## Cavia porcellus HSD17B12 Uncharacterized protein

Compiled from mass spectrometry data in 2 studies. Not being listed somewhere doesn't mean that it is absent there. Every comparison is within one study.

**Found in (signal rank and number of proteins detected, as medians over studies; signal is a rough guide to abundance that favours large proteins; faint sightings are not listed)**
• sclera	no. 880 of 6100 (1 study)
• retina	no. 1100 of 6600 (1 study)
• cochlea	no. 750 of 1300 (1 study)
• choroid	no. 1700 of 6700 (1 study)